**Tyrosine phosphorylation in mouse liver after partial hepatectomy compared with control liver**

Livers from mice that underwent partial hepatectomy, which triggers regeneration, were compared with livers from control mice. Phosphotyrosine peptides were enriched from liver lysates with an engineered SH2 'superbinder' domain followed by Ti4+-IMAC, then measured by label-free mass spectrometry. Tyrosine phosphorylation mainly reflects receptor and non-receptor tyrosine kinase signaling.

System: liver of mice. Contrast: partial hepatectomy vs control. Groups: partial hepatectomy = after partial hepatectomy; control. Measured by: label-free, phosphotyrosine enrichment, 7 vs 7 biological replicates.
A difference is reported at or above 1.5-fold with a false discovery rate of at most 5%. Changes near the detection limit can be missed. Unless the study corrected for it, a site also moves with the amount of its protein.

Of 139 phosphorylation sites compared, 13 were higher and 9 lower in “partial hepatectomy” than in “control”.

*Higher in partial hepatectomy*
Lrrc25 Y289 (Leucine-rich repeat-containing protein 25) [Q8K1T1]: 4×, q=2e-05; Mapk8 Y185 (Mitogen-activated protein kinase) [Q91Y86]: 2.9×, q=0.0003; Cd84 Y265 (SLAM family member 5) [Q18PI6]: 2.4×, q=0.003; Cd84 Y280 (SLAM family member 5) [Q18PI6]: 2.4×, q=6e-05; Fcer1g Y65 (High affinity immunoglobulin epsilon receptor subunit gamma) [P20491]: 2.3×, q=0.002; Nck1 Y105 (Cytoplasmic protein NCK1) [Q99M51]: 2×, q=0.009; Q9D8L0 Y79 (Uncharacterized protein C11orf52 homolog): 2×, q=0.02; Wasl Y253 (Neural Wiskott-Aldrich syndrome protein) [Q91YD9]: 1.9×, q=0.02.
Skap2 Y197 (Src kinase-associated phosphoprotein 2) [Q3UND0]: 1.9×, q=0.002; Ptpn11 Y580 (Tyrosine-protein phosphatase non-receptor type 11) [P35235]: 1.8×, q=0.02; Pecam1 Y702 (Platelet endothelial cell adhesion molecule) [Q08481]: 1.8×, q=0.006; Mapk9 Y185 (Mitogen-activated protein kinase) [Q9WTU6]: 1.8×, q=0.009; Afap1l2 Y413 (Actin filament-associated protein 1-like 2) [Q5DTU0]: 1.6×, q=0.05.

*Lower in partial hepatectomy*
Irs2 Y649 (Insulin receptor substrate 2) [P81122]: 2.9×, q=0.01; Tns2 Y483 (Tensin-2) [Q8CGB6]: 2×, q=0.008; Fyn Y213 (Non-specific protein-tyrosine kinase) [P39688]: 1.7×, q=0.01; Ptk2 Y925 (Focal adhesion kinase 1) [P34152]: 1.7×, q=0.02; Rida Y21 (2-iminobutanoate/2-iminopropanoate deaminase) [P52760]: 1.6×, q=0.002; Shmt1 Y28 (Serine hydroxymethyltransferase) [P50431]: 1.6×, q=0.02; Hdlbp Y437 (Vigilin) [Q8VDJ3]: 1.5×, q=0.02; Gnmt Y243 (Glycine N-methyltransferase) [Q9QXF8]: 1.5×, q=0.01; Ahcy Y193 (Adenosylhomocysteinase) [P50247]: 1.5×, q=0.02.

Higher sites include the activation-loop tyrosines of JNK1 and JNK2 (Mapk8 and Mapk9 Y185). Many other higher sites sit on proteins of immune and endothelial cells, such as Fcer1g, Cd84, Lrrc25, Skap2 and Pecam1. Those may reflect changes in the cellular makeup of the regenerating liver rather than hepatocyte signaling.